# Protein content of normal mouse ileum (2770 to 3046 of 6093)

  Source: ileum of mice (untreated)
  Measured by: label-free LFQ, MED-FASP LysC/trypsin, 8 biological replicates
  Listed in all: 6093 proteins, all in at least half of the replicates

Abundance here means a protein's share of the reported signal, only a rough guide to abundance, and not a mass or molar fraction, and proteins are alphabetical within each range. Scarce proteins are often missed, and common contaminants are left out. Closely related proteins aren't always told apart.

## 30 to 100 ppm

| symbol | accession | description |
| --- | --- | --- |
| Abcf3 | Q8K268 | ATP-binding cassette sub-family F member 3 |
| Adgrg7 | Q8BM96 | Adhesion G-protein coupled receptor G7 |
| Ampd3 | O08739 | AMP deaminase 3 |
| Apoa2 | P09813 | Apolipoprotein A-II |
| Apoh | Q01339 | Beta-2-glycoprotein 1 |
| Arl8a | Q8VEH3 | ADP-ribosylation factor-like protein 8A |
| Atad2b | E9Q166 | ATPase family, AAA domain containing 2B |
| Atp5mj | P56379 | ATP synthase F(0) complex subunit j, mitochondrial |
| Bcs1l | Q9CZP5 | Mitochondrial chaperone BCS1 |
| Ca4 | Q64444 | Carbonic anhydrase 4 |
| Calml4 | Q91WQ9 | Calmodulin-like protein 4 |
| Cd81 | P35762 | CD81 antigen |
| Cdk1 | P11440 | Cyclin-dependent kinase 1 |
| Clrn3 | Q8BHH8 | Clarin-3 |
| Cox20 | Q9D7J4 | Cytochrome c oxidase assembly protein COX20, mitochondrial |
| Crybg1 | A0A0G2JG52 | Crystallin beta-gamma domain containing 1 |
| Cul4a | Q3TCH7 | Cullin-4A |
| Dcxr | Q91X52 | L-xylulose reductase |
| Dhx36 | Q8VHK9 | ATP-dependent DNA/RNA helicase DHX36 |
| Dynlrb1 | P62627 | Dynein light chain roadblock-type 1 |
| Ece1 | Q4PZA2 | Endothelin-converting enzyme 1 |
| Eif2b1 | Q99LC8 | Translation initiation factor eIF2B subunit alpha |
| Ern2 | Q9Z2E3 | Serine/threonine-protein kinase/endoribonuclease IRE2 |
| Exosc4 | Q921I9 | Exosome complex component RRP41 |
| Faf1 | P54731 | FAS-associated factor 1 |
| Galns | Q571E4 | N-acetylgalactosamine-6-sulfatase |
| Gatad2b | Q8VHR5 | Transcriptional repressor p66-beta |
| Gm20441 | G3UYJ7 | glutathione transferase |
| Golph3 | Q9CRA5 | Golgi phosphoprotein 3 |
| Gsta3 | P30115 | Glutathione S-transferase A3 |
| Hsdl2 | Q2TPA8 | Hydroxysteroid dehydrogenase-like protein 2 |
| Htra2 | Q9JIY5 | Serine protease HTRA2, mitochondrial |
| Ifi211 | P0DOV1 | Interferon-activable protein 211 |
| Ifit1bl2 | Q3U687 | Interferon induced protein with tetratricopeptide repeats 1B like 2 |
| Igbp1 | Q61249 | Immunoglobulin-binding protein 1 |
| Ik | Q9Z1M8 | Protein Red |
| Ints4 | Q8CIM8 | Integrator complex subunit 4 |
| Ints5 | Q8CHT3 | Integrator complex subunit 5 |
| Irgq | Q8VIM9 | Immunity-related GTPase family Q protein |
| Itm2b | O89051 | Integral membrane protein 2B |
| Lama2 | Q60675 | Laminin subunit alpha-2 |
| Lsm2 | O35900 | U6 snRNA-associated Sm-like protein LSm2 |
| Me1 | P06801 | NADP-dependent malic enzyme |
| Mgat2 | Q921V5 | Alpha-1,6-mannosyl-glycoprotein 2-beta-N-acetylglucosaminyltransferase |
| Mgat4a | Q812G0 | Alpha-1,3-mannosyl-glycoprotein 4-beta-N-acetylglucosaminyltransferase A |
| Msh2 | P43247 | DNA mismatch repair protein Msh2 |
| Myo9b | Q9QY06 | Unconventional myosin-IXb |
| Nae1 | Q8VBW6 | NEDD8-activating enzyme E1 regulatory subunit |
| Nelfb | Q8C4Y3 | Negative elongation factor B |
| Nfkb1 | P25799 | Nuclear factor NF-kappa-B p105 subunit |
| Nherf2 | Q9JHL1 | Na(+)/H(+) exchange regulatory cofactor NHE-RF2 |
| Nolc1 | E9Q5C9 | Nucleolar and coiled-body phosphoprotein 1 |
| Ormdl2 | Q9CQZ0 | ORM1-like protein 2 |
| Pcyt1a | P49586 | Choline-phosphate cytidylyltransferase A |
| Pex14 | Q9R0A0 | Peroxisomal membrane protein PEX14 |
| Pex6 | Q99LC9 | Peroxisomal ATPase PEX6 |
| Phf5a | P83870 | PHD finger-like domain-containing protein 5A |
| Ppip5k2 | Q6ZQB6 | Inositol hexakisphosphate and diphosphoinositol-pentakisphosphate kinase 2 |
| Psme4 | Q5SSW2 | Proteasome activator complex subunit 4 |
| Q5XFZ0 | Q5XFZ0 | UPF0711 protein C18orf21 homolog |
| Rab17 | P35292 | Ras-related protein Rab-17 |
| Rabgap1 | A2AWA9 | Rab GTPase-activating protein 1 |
| Rac2 | Q05144 | Ras-related C3 botulinum toxin substrate 2 |
| Rhoc | Q62159 | Rho-related GTP-binding protein RhoC |
| Rprd1b | Q9CSU0 | Regulation of nuclear pre-mRNA domain-containing protein 1B |
| Rrp12 | Q6P5B0 | RRP12-like protein |
| S100a13 | P97352 | Protein S100-A13 |
| Scamp1 | Q8K021 | Secretory carrier-associated membrane protein 1 |
| Scly | Q9JLI6 | Selenocysteine lyase |
| Sdr39u1 | Q5M8N4 | Epimerase family protein SDR39U1 |
| Sh3gl1 | Q62419 | Endophilin-A2 |
| Shroom3 | Q9QXN0 | Protein Shroom3 |
| Sigirr | Q9JLZ8 | Single Ig IL-1-related receptor |
| Smug1 | Q6P5C5 | Single-strand selective monofunctional uracil DNA glycosylase |
| Sod3 | O09164 | Extracellular superoxide dismutase [Cu-Zn] |
| Sorbs3 | Q9R1Z8 | Vinexin |
| Steap3 | Q8CI59 | Metalloreductase STEAP3 |
| Stk4 | Q9JI11 | Serine/threonine-protein kinase 4 |
| Syngr2 | O55101 | Synaptogyrin-2 |
| Taf15 | Q8BQ46 | TAF15 RNA polymerase II, TATA box binding protein (TBP)-associated factor |
| Tbc1d8b | A3KGB4 | TBC1 domain family member 8B |
| Tbc1d9b | Q5SVR0 | TBC1 domain family member 9B |
| Thumpd1 | Q99J36 | THUMP domain-containing protein 1 |
| Tmem126a | Q9D8Y1 | Transmembrane protein 126A |
| Tmem238 | A9JSM3 | Transmembrane protein 238 |
| Tmx2 | Q9D710 | Thioredoxin-related transmembrane protein 2 |
| Tom1 | O88746 | Target of Myb1 membrane trafficking protein |
| Trappc8 | A0A286YCX6 | Trafficking protein particle complex 8 |
| Ube2j1 | Q9JJZ4 | Ubiquitin-conjugating enzyme E2 J1 |
| Ube4b | Q9ES00 | Ubiquitin conjugation factor E4 B |
| Ufd1 | P70362 | Ubiquitin recognition factor in ER-associated degradation protein 1 |
| Vamp3 | P63024 | Vesicle-associated membrane protein 3 |
| Vwa1 | Q8R2Z5 | von Willebrand factor A domain-containing protein 1 |
| Wdr77 | Q99J09 | Methylosome protein WDR77 |
| Xpo4 | Q9ESJ0 | Exportin-4 |
| Yes1 | Q04736 | Tyrosine-protein kinase Yes |
| Znfx1 | Q8R151 | NFX1-type zinc finger-containing protein 1 |
| Zw10 | O54692 | Centromere/kinetochore protein zw10 homolog |

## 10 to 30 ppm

| symbol | protein id | description |
| --- | --- | --- |
| Aaas | P58742 | Aladin |
| Abcd1 | P48410 | ATP-binding cassette sub-family D member 1 |
| Acap2 | Q6ZQK5 | Arf-GAP with coiled-coil, ANK repeat and PH domain-containing protein 2 |
| Acbd5 | Q5XG73 | Acyl-CoA-binding domain-containing protein 5 |
| Actg2 | P63268 | Actin, gamma-enteric smooth muscle |
| Actr1b | Q8R5C5 | Beta-centractin |
| Adap1 | E9PY16 | ArfGAP with dual PH domains 1 |
| Ahnak2 | E9PYB0 |  |
| Alg2 | Q9DBE8 | Alpha-1,3/1,6-mannosyltransferase ALG2 |
| Alg5 | Q9DB25 | Dolichyl-phosphate beta-glucosyltransferase |
| Amfr | Q9R049 | E3 ubiquitin-protein ligase AMFR |
| Ampd2 | Q9DBT5 | AMP deaminase 2 |
| Ankrd13a | Q80UP5 | Ankyrin repeat domain-containing protein 13A |
| Ap1s1 | P61967 | AP-1 complex subunit sigma-1A |
| Arhgef7 | Q9ES28 | Rho guanine nucleotide exchange factor 7 |
| Arpc1a | Q9R0Q6 | Actin-related protein 2/3 complex subunit 1A |
| Atg4b | Q8BGE6 | Cysteine protease ATG4B |
| Atp6v1g1 | Q9CR51 | V-type proton ATPase subunit G 1 |
| Atrx | Q61687 | Transcriptional regulator ATRX |
| Atxn10 | P28658 | Ataxin-10 |
| Atxn2 | O70305 | Ataxin-2 |
| Bcam | Q9R069 | Basal cell adhesion molecule |
| Bid | P70444 | BH3-interacting domain death agonist |
| Ca13 | Q9D6N1 | Carbonic anhydrase 13 |
| Cdc42bpg | Q80UW5 | Serine/threonine-protein kinase MRCK gamma |
| Cgref1 | Q8R1U2 | Cell growth regulator with EF hand domain protein 1 |
| Chmp3 | Q9CQ10 | Charged multivesicular body protein 3 |
| Commd9 | Q8K2Q0 | COMM domain-containing protein 9 |
| Cpsf7 | Q8BTV2 | Cleavage and polyadenylation specificity factor subunit 7 |
| Crnkl1 | P63154 | Crooked neck-like protein 1 |
| Csad | Q9DBE0 | Cysteine sulfinic acid decarboxylase |
| Cyp2c55 | Q9D816 | Cytochrome P450 2C55 |
| Dctn4 | Q8CBY8 | Dynactin subunit 4 |
| Ddt | O35215 | D-dopachrome decarboxylase |
| Dlg3 | P70175 | Disks large homolog 3 |
| Dock2 | Q8C3J5 | Dedicator of cytokinesis protein 2 |
| Dpp7 | Q9ET22 | Dipeptidyl peptidase 2 |
| Dpp9 | Q8BVG4 | Dipeptidyl peptidase 9 |
| Duoxa2 | Q9D311 | Dual oxidase maturation factor 2 |
| Dym | Q8CHY3 | Dymeclin |
| Dync1li2 | Q6PDL0 | Cytoplasmic dynein 1 light intermediate chain 2 |
| Dynlt1 | P51807 | Dynein light chain Tctex-type 1 |
| Eif2b2 | Q99LD9 | Translation initiation factor eIF2B subunit beta |
| Elac2 | Q80Y81 | Zinc phosphodiesterase ELAC protein 2 |
| Epb41 | P48193 | Protein 4.1 |
| Erbb2 | P70424 | Receptor tyrosine-protein kinase erbB-2 |
| Espn | Q9ET47 | Espin |
| Fam241b | Q9D882 | Protein FAM241B |
| Farp1 | F8VPU2 | FERM, ARHGEF and pleckstrin domain-containing protein 1 |
| Fblim1 | Q71FD7 | Filamin-binding LIM protein 1 |
| Fech | P22315 | Ferrochelatase, mitochondrial |
| Fermt1 | P59113 | Fermitin family homolog 1 |
| Filip1l | Q6P6L0 | Filamin A-interacting protein 1-like |
| Fkbp15 | Q6P9Q6 | FK506-binding protein 15 |
| Fscn1 | Q61553 | Fascin |
| Galnt6 | Q8C7U7 | Polypeptide N-acetylgalactosaminyltransferase 6 |
| Gbp1 | Q01514 | Guanylate-binding protein 1 |
| Ggt1 | Q60928 | Glutathione hydrolase 1 proenzyme |
| Git1 | Q68FF6 | ARF GTPase-activating protein GIT1 |
| Gtpbp1 | O08582 | GTP-binding protein 1 |
| Guk1 | E9Q7K1 | Guanylate kinase |
| Heatr1 | G3X9B1 | HEAT repeat-containing protein 1 |
| Herc2 | Q4U2R1 | E3 ubiquitin-protein ligase HERC2 |
| Hpgd | Q8VCC1 | 15-hydroxyprostaglandin dehydrogenase [NAD(+)] |
| Hspa12a | Q8K0U4 | Heat shock 70 kDa protein 12A |
| Hspa2 | P17156 | Heat shock-related 70 kDa protein 2 |
| Igkv6-13 | A0A075B5N7 | Immunoglobulin kappa variable 6-13 |
| Il16 | O54824 | Pro-interleukin-16 |
| Inppl1 | Q6P549 | Phosphatidylinositol 3,4,5-trisphosphate 5-phosphatase 2 |
| Itgax | Q9QXH4 | Integrin alpha-X |
| Itprid2 | Q922B9 | Protein ITPRID2 |
| Lactb2 | Q99KR3 | Endoribonuclease LACTB2 |
| Lamtor3 | O88653 | Ragulator complex protein LAMTOR3 |
| Larp4 | Q8BWW4 | La-related protein 4 |
| Lclat1 | Q3UN02 | Lysocardiolipin acyltransferase 1 |
| Lmf1 | Q3U3R4 | Lipase maturation factor 1 |
| Lrrfip1 | Q3UZ39 | Leucine-rich repeat flightless-interacting protein 1 |
| Lsm3 | P62311 | U6 snRNA-associated Sm-like protein LSm3 |
| Lsm6 | P62313 | U6 snRNA-associated Sm-like protein LSm6 |
| Macrod1 | Q922B1 | ADP-ribose glycohydrolase MACROD1 |
| Man2b2 | O54782 | Epididymis-specific alpha-mannosidase |
| Mbnl2 | Q8C181 | Muscleblind-like protein 2 |
| Mdn1 | J3QMC5 | Midasin |
| Mettl1 | Q9Z120 | tRNA (guanine-N(7)-)-methyltransferase |
| Mlycd | Q99J39 | Malonyl-CoA decarboxylase, mitochondrial |
| Mob4 | Q6PEB6 | MOB-like protein phocein |
| Mocs1 | Q5RKZ7 | Molybdenum cofactor biosynthesis protein 1 |
| Mrpl3 | Q99N95 | Large ribosomal subunit protein uL3m |
| Mrps2 | Q924T2 | Small ribosomal subunit protein uS2m |
| Mtch1 | Q791T5 | Mitochondrial carrier homolog 1 |
| Mtnd5 | P03921 | NADH-ubiquinone oxidoreductase chain 5 |
| Naa50 | Q6PGB6 | N-alpha-acetyltransferase 50 |
| Naaa | Q9D7V9 | N-acylethanolamine-hydrolyzing acid amidase |
| Ncapg | E9PWG6 | Non-SMC condensin I complex, subunit G |
| Ncoa5 | Q91W39 | Nuclear receptor coactivator 5 |
| Neu1 | O35657 | Sialidase-1 |
| Nherf4 | Q99MJ6 | Na(+)/H(+) exchange regulatory cofactor NHE-RF4 |
| Nif3l1 | Q9EQ80 | NIF3-like protein 1 |
| Nipbl | Q6KCD5 | Nipped-B-like protein |
| Nudt2 | P56380 | Bis(5'-nucleosyl)-tetraphosphatase [asymmetrical] |
| Pacs2 | Q3V3Q7 | Phosphofurin acidic cluster sorting protein 2 |
| Pbrm1 | Q8BSQ9 | Protein polybromo-1 |
| Pcmt1 | P23506 | Protein-L-isoaspartate(D-aspartate) O-methyltransferase |
| Pcnp | Q6P8I4 | PEST proteolytic signal-containing nuclear protein |
| Pcyox1l | Q8C7K6 | Prenylcysteine oxidase 1-like |
| Pde5a | Q8CG03 | cGMP-specific 3',5'-cyclic phosphodiesterase |
| Pex19 | Q8VCI5 | Peroxisomal biogenesis factor 19 |
| Pgam5 | Q8BX10 | Serine/threonine-protein phosphatase PGAM5, mitochondrial |
| Piezo1 | E2JF22 | Piezo-type mechanosensitive ion channel component 1 |
| Pofut1 | Q91ZW2 | GDP-fucose protein O-fucosyltransferase 1 |
| Pold2 | O35654 | DNA polymerase delta subunit 2 |
| Ppp1r12c | Q3UMT1 | Protein phosphatase 1 regulatory subunit 12C |
| Ppp4c | P97470 | Serine/threonine-protein phosphatase 4 catalytic subunit |
| Prkaa2 | Q8BRK8 | 5'-AMP-activated protein kinase catalytic subunit alpha-2 |
| Prss30 | Q9QYZ9 | Serine protease 30 |
| Prss32 | E9Q409 | Serine protease 32 |
| Ptpmt1 | Q66GT5 | Phosphatidylglycerophosphatase and protein-tyrosine phosphatase 1 |
| Ptpn11 | P35235 | Tyrosine-protein phosphatase non-receptor type 11 |
| Pus7 | Q91VU7 | Pseudouridylate synthase 7 homolog |
| Pygl | Q9ET01 | Glycogen phosphorylase, liver form |
| Rab11fip1 | Q9D620 | Rab11 family-interacting protein 1 |
| Ralgapa2 | A3KGS3 | Ral GTPase-activating protein subunit alpha-2 |
| Ranbp3 | Q9CT10 | Ran-binding protein 3 |
| Rap2c | Q8BU31 | Ras-related protein Rap-2c |
| Rasip1 | Q3U0S6 | Ras-interacting protein 1 |
| Rbm10 | Q99KG3 | RNA-binding protein 10 |
| Rhot1 | Q8BG51 | Mitochondrial Rho GTPase 1 |
| Rhpn2 | Q8BWR8 | Rhophilin-2 |
| Rnf31 | Q924T7 | E3 ubiquitin-protein ligase RNF31 |
| Rnmt | Q9D0L8 | mRNA cap guanine-N(7) methyltransferase |
| Rraga/Rragb | Q80X95 | Ras-related GTP-binding protein A |
| RtcA | Q9D7H3 | RNA 3'-terminal phosphate cyclase |
| Scfd2 | Q8BTY8 | Sec1 family domain-containing protein 2 |
| Sco1 | Q5SUC9 | Protein SCO1 homolog, mitochondrial |
| Scyl2 | Q8CFE4 | SCY1-like protein 2 |
| Sdhd | Q9CXV1 | Succinate dehydrogenase [ubiquinone] cytochrome b small subunit, mitochondrial |
| Sec62 | Q8BU14 | Translocation protein SEC62 |
| Selenot | P62342 | Thioredoxin reductase-like selenoprotein T |
| Serpinb5 | P70124 | Serpin B5 |
| Sh3bp1 | P55194 | SH3 domain-binding protein 1 |
| Siglec1 | Q62230 | Sialoadhesin |
| Slc33a1 | Q99J27 | Acetyl-coenzyme A transporter 1 |
| Slc35c1 | Q8BLX4 | GDP-fucose transporter 1 |
| Smarcc1 | P97496 | SWI/SNF complex subunit SMARCC1 |
| Smpd4 | Q6ZPR5 | Sphingomyelin phosphodiesterase 4 |
| Snx7 | Q9CY18 | Sorting nexin-7 |
| Sowahb | Q8BZW2 | Ankyrin repeat domain-containing protein SOWAHB |
| Sptb | P15508 | Spectrin beta chain, erythrocytic |
| Stk38 | Q91VJ4 | Serine/threonine-protein kinase 38 |
| Stx4 | P70452 | Syntaxin-4 |
| Stx5 | Q8K1E0 | Syntaxin-5 |
| Sun1 | Q9D666 | SUN domain-containing protein 1 |
| Supv3l1 | Q80YD1 | ATP-dependent RNA helicase SUPV3L1, mitochondrial |
| Surf1 | P09925 | Surfeit locus protein 1 |
| Synj1 | Q8CHC4 | Synaptojanin-1 |
| Tbc1d15 | Q9CXF4 | TBC1 domain family member 15 |
| Tbc1d17 | Q8BYH7 | TBC1 domain family member 17 |
| Tex10 | Q3URQ0 | Testis-expressed protein 10 |
| Tgoln1/Tgoln2 | Q62313 | Trans-Golgi network integral membrane protein 1 |
| Tgtp2/Tgtp1 | Q3T9E4 | T-cell-specific guanine nucleotide triphosphate-binding protein 2 |
| Thoc1 | Q8R3N6 | THO complex subunit 1 |
| Tle3 | Q08122 | Transducin-like enhancer protein 3 |
| Tmem254 | P0DN89 | Transmembrane protein 254 |
| Trappc11 | B2RXC1 | Trafficking protein particle complex subunit 11 |
| Trip11 | E9Q512 | Thyroid hormone receptor interactor 11 |
| Trmt2a | Q8BNV1 | tRNA (uracil-5-)-methyltransferase homolog A |
| Txn2 | P97493 | Thioredoxin, mitochondrial |
| Ube2o | Q6ZPJ3 | (E3-independent) E2 ubiquitin-conjugating enzyme UBE2O |
| Usp19 | Q3UJD6 | Ubiquitin carboxyl-terminal hydrolase 19 |
| Vars2 | Q3U2A8 | Valine--tRNA ligase, mitochondrial |
| Vps26b | Q8C0E2 | Vacuolar protein sorting-associated protein 26B |
| Vps33a | Q9D2N9 | Vacuolar protein sorting-associated protein 33A |
| Vps35l | Q8BWQ6 | VPS35 endosomal protein-sorting factor-like |
| Wapl | Q65Z40 | Wings apart-like protein homolog |
| Wdr11 | Q8K1X1 | WD repeat-containing protein 11 |
| Wdr26 | Q8C6G8 | WD repeat-containing protein 26 |
| Yme1l1 | O88967 | ATP-dependent zinc metalloprotease YME1L1 |
| Zbtb7a | O88939 | Zinc finger and BTB domain-containing protein 7A |
| Zc3h7b | F8VPP8 | Zinc finger CCCH type containing 7B |